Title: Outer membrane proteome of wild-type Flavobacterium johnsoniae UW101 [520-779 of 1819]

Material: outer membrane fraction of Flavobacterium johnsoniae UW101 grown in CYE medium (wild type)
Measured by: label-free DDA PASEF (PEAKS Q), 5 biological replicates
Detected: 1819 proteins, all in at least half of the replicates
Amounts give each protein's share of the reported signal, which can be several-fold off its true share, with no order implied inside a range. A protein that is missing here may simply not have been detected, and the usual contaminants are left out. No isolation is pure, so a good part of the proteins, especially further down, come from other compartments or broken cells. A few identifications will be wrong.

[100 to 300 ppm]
Acetyl-coenzyme A carboxylase carboxyl transferase subunit alpha (accA); Acetyl-coenzyme A carboxylase carboxyl transferase subunit beta (accD); Alanine--tRNA ligase (alaS); Argininosuccinate lyase (argH); Aspartate-semialdehyde dehydrogenase (asd); 50S ribosomal subunit assembly factor BipA (bipA); Putative cysteine ligase BshC (bshC); Carbamoyl-phosphate synthase small chain (carA); Carbamoyl-phosphate synthase (glutamine-hydrolyzing) (carB); DNA polymerase III subunit gamma/tau (dnaX); Fructose-1,6-bisphosphatase class 1 (fbp); Transketolase, central region (Fjoh_0049); Hypothetical lipoprotein (Fjoh_0050); Hypothetical lipoprotein (Fjoh_0069); Endonuclease/exonuclease/phosphatase (Fjoh_0074); Peptidase, family S33 unassigned peptidases (Fjoh_0102); Candidate beta-glycosyltransferase Glycosyltransferase family 2 protein (Fjoh_0111); Phosphoglucomutase/phosphomannomutase alpha/beta/alpha domain I (Fjoh_0112); ABC transporter related (Fjoh_0115); Hypothetical lipoprotein (Fjoh_0117).
DUF3347 domain-containing protein (Fjoh_0189); Hypothetical lipoprotein (Fjoh_0197); Candidate beta-glycosyltransferase Glycosyltransferase family 2 (Fjoh_0221); Glyceraldehyde-3-phosphate dehydrogenase, type I (Fjoh_0228); TonB-dependent receptor (Fjoh_0249); Peptide-methionine (R)-S-oxide reductase (Fjoh_0270); Peptidase family M24 (Fjoh_0276); DUF4105 domain-containing protein (Fjoh_0289); Methyltransferase FkbM family (Fjoh_0324); HAD-superfamily hydrolase, subfamily IA, variant 3 (Fjoh_0350); Lipopolysaccharide biosynthesis protein (Fjoh_0352); Mannose-1-phosphate guanylyltransferase (GDP) (Fjoh_0355); Dipeptidyl-peptidase (Fjoh_0416); DUF853 domain-containing protein (Fjoh_0494); Peptidase S45, penicillin amidase (Fjoh_0502); Hypothetical lipoprotein (Fjoh_0527); Uncharacterized protein (Fjoh_0539); Transcriptional regulator, TraR/DksA family (Fjoh_0703); Glutamate dehydrogenase (Fjoh_0709); ATPase associated with various cellular activities, AAA_3 (Fjoh_0715).
Transcriptional regulator, LysR family (Fjoh_0758); Iron-containing alcohol dehydrogenase (Fjoh_0760); Hypothetical lipoprotein (Fjoh_0820); TonB-dependent receptor (Fjoh_0821); Candidate subunit of glycogen synthase Glycosyltransferase family 5 (Fjoh_0824); Phospholipid/glycerol acyltransferase (Fjoh_0833); DUF805 domain-containing protein (Fjoh_0838); D-isomer specific 2-hydroxyacid dehydrogenase, NAD-binding (Fjoh_0839); Serine--tRNA ligase (Fjoh_0847); Peptidoglycan glycosyltransferase (Fjoh_0889); Enoyl-CoA hydratase/isomerase (Fjoh_0936); Cytochrome c551/c552-like protein (Fjoh_0958); Phospholipid/glycerol acyltransferase (Fjoh_0969); Hypothetical lipoprotein (Fjoh_0971); T9SS C-terminal target domain-containing protein (Fjoh_0983); Uncharacterized protein (Fjoh_1011); UDP-glucuronate decarboxylase (Fjoh_1037); Coenzyme F390 synthetase-like protein (Fjoh_1040); Ferredoxin (Fjoh_1048); Peptidase (Fjoh_1097).
SSS sodium solute transporter superfamily (Fjoh_1112); Superoxide dismutase (Fjoh_1129); Pyruvate kinase (Fjoh_1141); FeS assembly ATPase SufC (Fjoh_1182); NAD-dependent epimerase/dehydratase (Fjoh_1200); Acriflavin resistance protein (Fjoh_1268); PKD domain-containing protein (Fjoh_1272); VKc domain-containing protein (Fjoh_1294); Hypothetical lipoprotein (Fjoh_1339); Hypothetical lipoprotein (Fjoh_1342); DUF58 domain-containing protein (Fjoh_1349); Transcriptional regulator, LacI family (Fjoh_1404); Amino acid/peptide transporter (Fjoh_1420); Lipid-A-disaccharide synthase (Fjoh_1427); Hypothetical lipoprotein (Fjoh_1436); Uncharacterized membrane-associated proteinn (Fjoh_1453); Electron transfer flavoprotein, alpha subunit (Fjoh_1473); Alpha-2-macroglobulin domain protein (Fjoh_1529); Ribonuclease, Rne/Rng family (Fjoh_1532); Histone family protein DNA-binding protein (Fjoh_1534).
Heavy metal transport/detoxification protein (Fjoh_1541); Candidate beta-glycosidase Glycoside hydrolase family 30 (Fjoh_1563); Candidate beta-glycosidase Glycoside hydrolase family 3 (Fjoh_1564); DUF3857 domain-containing protein (Fjoh_1568); Hypothetical lipoprotein (Fjoh_1589); DUF2723 domain-containing protein (Fjoh_1626); Malate dehydrogenase (Oxaloacetate-decarboxylating) (NADP(+))., Phosphate acetyltransferase (Fjoh_1651); Electron transport protein SCO1/SenC (Fjoh_1663); Hypothetical lipoprotein (Fjoh_1666); Outer membrane efflux protein (Fjoh_1671); Outer membrane chaperone Skp (OmpH) (Fjoh_1688); TonB-dependent receptor (Fjoh_1696); Hypothetical lipoprotein (Fjoh_1697); AsmA family protein (Fjoh_1716); NH(3)-dependent NAD(+) synthetase (Fjoh_1792); FAD dependent oxidoreductase (Fjoh_1858); DUF2183 domain-containing protein (Fjoh_1861); Surface antigen (D15) (Fjoh_1900); Cystathionine beta-synthase (Fjoh_1927); Acyl-CoA dehydrogenase domain protein (Fjoh_1932).
Beta-xylanase (Fjoh_1996); SusC-like TonB-dependent receptor (Fjoh_2020); Hypothetical lipoprotein (Fjoh_2036); Cell divisionFtsK/SpoIIIE (Fjoh_2112); LemA family protein (Fjoh_2124); TonB-dependent receptor (Fjoh_2180); Ferric uptake regulator, Fur family (Fjoh_2222); DUF58 domain-containing protein (Fjoh_2227); ABC transporter related (Fjoh_2245); TonB-dependent siderophore receptor (Fjoh_2284); Hypothetical lipoprotein (Fjoh_2288); Hypothetical lipoprotein (Fjoh_2327); Candidate d-4,5 unsaturated beta-glycuronidase Glycoside hydrolase family 88 (Fjoh_2406); Ferredoxin-dependent glutamate synthase (Fjoh_2409); Electron transport protein SCO1/SenC (Fjoh_2416); FGE-sulfatase domain-containing protein (Fjoh_2417); 8-amino-7-oxononanoate synthase (Fjoh_2419); Alpha-glycosyltransferase-like protein Glycosyltransferase family 4 (Fjoh_2425); Nicotinate-nucleotide adenylyltransferase (Fjoh_2441); Hydrolase (Fjoh_2443).
Amidohydrolase (Fjoh_2449); DUF6787 domain-containing protein (Fjoh_2457); Hypothetical lipoprotein (Fjoh_2510); Putative PAS/PAC sensor protein (Fjoh_2525); Probable transcriptional regulatory protein Fjoh_2560 (Fjoh_2560); Shikimate dehydrogenase substrate binding, N-terminal domain protein (Fjoh_2589); Superoxide dismutase (Fjoh_2595); Hypothetical lipoprotein (Fjoh_2621); Peptidase family S33-like protein (Fjoh_2626); Efflux transporter, RND family, MFP subunit (Fjoh_2732); Hypothetical lipoprotein (Fjoh_2799); Phosphoenolpyruvate carboxylase (Fjoh_2806); ABC transporter related (Fjoh_2815); ABC-type nitrate/sulfonate/bicarbonate transport systems periplasmic components-like protein (Fjoh_2834); Purine or other phosphorylase, family 1 (Fjoh_2837); 2OG-Fe(II) oxygenase (Fjoh_2839); Dehydrogenase, E1 component (Fjoh_2840); Hypothetical lipoprotein (Fjoh_2891); Hypothetical lipoprotein (Fjoh_2892); RagB/SusD domain protein (Fjoh_2893).
Patatin (Fjoh_2927); Hypothetical lipoprotein (Fjoh_2958); Aldehyde dehydrogenase (Fjoh_2967); Hypothetical lipoprotein (Fjoh_2993); ATP-binding protein (Fjoh_3012); AAA ATPase, central domain protein (Fjoh_3059); DUF4861 domain-containing protein (Fjoh_3122); AsmA family protein (Fjoh_3185); GCN5-related N-acetyltransferase (Fjoh_3298); Probable membrane transporter protein (Fjoh_3317); Succinate dehydrogenase subunit A (Fjoh_3325); Heavy metal translocating P-type ATPase (Fjoh_3344); Efflux transporter, RND family, MFP subunit (Fjoh_3345); Predicted outer membrane protein (Fjoh_3371); Tyrosine--tRNA ligase (Fjoh_3386); Fumarylacetoacetase (Fjoh_3411); Oxidoreductase domain protein (Fjoh_3447); Type IX secretion system membrane protein PorP/SprF (Fjoh_3477); HEAT domain containing protein (Fjoh_3489); DoxX family protein (Fjoh_3499).
Peptidase family M28 (Fjoh_3518); DUF3570 domain-containing protein (Fjoh_3759); SusC-like TonB-dependent receptor (Fjoh_3802); SusC-like TonB-dependent receptor (Fjoh_3871); Carbamoyltransferase (Fjoh_3910); Peptidyl-prolyl cis-trans isomerase (Fjoh_3911); Binding-protein-dependent transport systems inner membrane component (Fjoh_3985); AB hydrolase-1 domain-containing protein (Fjoh_4027); L-aspartate oxidase (Fjoh_4056); Ribonucleoside-diphosphate reductase (Fjoh_4066); Polygalacturonase-like protein Glycoside hydrolase family 28 (Fjoh_4088); RagB/SusD domain protein (Fjoh_4195); Histone H1 (Fjoh_4227); SusC-like TonB-dependent receptor (Fjoh_4255); Isochorismatase hydrolase (Fjoh_4273); Efflux transporter, RND family, MFP subunit (Fjoh_4286); Transcriptional regulator, MarR family (Fjoh_4320); DUF6377 domain-containing protein (Fjoh_4332); Heat shock protein DnaJ domain protein (Fjoh_4342); Type I restriction enzyme endonuclease subunit (Fjoh_4396).
Protein tyrosine phosphatase (Fjoh_4421); Efflux transporter, RND family, MFP subunit (Fjoh_4463); Sulfatase (Fjoh_4465); TonB-dependent receptor (Fjoh_4493); RagB/SusD domain protein (Fjoh_4499); Glutathione hydrolase proenzyme (Fjoh_4506); Ppx/GppA phosphatase (Fjoh_4534); ABC transporter related (Fjoh_4550); Major facilitator superfamily MFS_1 (Fjoh_4565); Sodium:dicarboxylate symporter (Fjoh_4575); Hypothetical lipoprotein (Fjoh_4579); Candidate alpha-glycosyltransferase Glycosyltransferase family 4 (Fjoh_4580); Fe-S oxidoreductase-like protein (Fjoh_4583); Mammalian cell entry related domain protein (Fjoh_4584); Organic solvent tolerance protein OstA-like protein (Fjoh_4586); Translocation and assembly module TamB C-terminal domain-containing protein (Fjoh_4592); Ribosomal RNA small subunit methyltransferase E (Fjoh_4594); Phosphatidylcholine 1-acylhydrolase (Fjoh_4607); Ornithine aminotransferase (Fjoh_4657); AMP-dependent synthetase and ligase (Fjoh_4728).
Candidate chitinase Glycoside hydrolase family 18 (Fjoh_4757); LETM1 domain-containing protein (Fjoh_4762); Branched-chain-amino-acid aminotransferase (Fjoh_4770); Uncharacterized protein (Fjoh_4774); Fmu (Sun) domain protein (Fjoh_4781); Acyl-CoA synthetase (AMP-forming)/AMP-acid ligase II-like protein (Fjoh_4782); Beta-lactamase (Fjoh_4788); CarboxypepD_reg-like domain-containing protein (Fjoh_4789); TonB-dependent receptor (Fjoh_4821); YceI domain-containing protein (Fjoh_4888); Secretion protein HlyD family protein (Fjoh_4903); Membrane protein involved in aromatic hydrocarbon degradation (Fjoh_4941); N-acetylmuramoyl-L-alanine amidase, family 2 (Fjoh_4944); Hypothetical lipoprotein (Fjoh_4949); Dihydrolipoamide acetyltransferase component of pyruvate dehydrogenase complex (Fjoh_4988); Hypothetical lipoprotein (Fjoh_5000); Scramblase family protein (Fjoh_5036); Short-chain dehydrogenase/reductase SDR (Fjoh_5037); Uncharacterized protein (Fjoh_5040); Cell division protein FtsZ (ftsZ).
Aminomethyltransferase (gcvT); GldB (gldB); GldN (gldN); Glycine--tRNA ligase (glyQS); Inosine-5'-monophosphate dehydrogenase (guaB); DNA gyrase subunit B (gyrB); GTPase HflX (hflX); Isoleucine--tRNA ligase (ileS); Translation initiation factor IF-2 (infB); DNA ligase (ligA); Lipoyl synthase (lipA); Lon protease (lon); Diaminopimelate decarboxylase (lysA); Methionine aminopeptidase (map); Large-conductance mechanosensitive channel (mscL); UDP-N-acetylmuramoylalanine--D-glutamate ligase (murD); UDP-N-acetylglucosamine--N-acetylmuramyl-(pentapeptide) pyrophosphoryl-undecaprenol N-acetylglucosamine transferase (murG); NADH-quinone oxidoreductase subunit C (nuoC); NADH-quinone oxidoreductase subunit H (nuoH); Transcription termination/antitermination protein NusA (nusA).
Peptidase T (pepT); Phenylalanine--tRNA ligase alpha subunit (pheS); Phenylalanine--tRNA ligase beta subunit (pheT); Polyribonucleotide nucleotidyltransferase (pnp); S-adenosylmethionine:tRNA ribosyltransferase-isomerase (queA); ATP-dependent DNA helicase RecG (recG); Ribosomal protein uS12 methylthiotransferase RimO (rimO); 50S ribosomal protein L23 (rplW); Large ribosomal subunit protein uL29 (rpmC); 50S ribosomal protein L31 (rpmE2); Small ribosomal subunit protein bS21 (rpsU); Phosphoserine aminotransferase (serC); Probable transaldolase (tal); DNA topoisomerase 1 (topA); Triosephosphate isomerase (tpiA); Tyrosine--tRNA ligase (tyrS); Undecaprenyl-diphosphatase (uppP); UvrABC system protein C (uvrC); Ribosome-binding ATPase YchF (ychF); Membrane protein insertase YidC (yidC).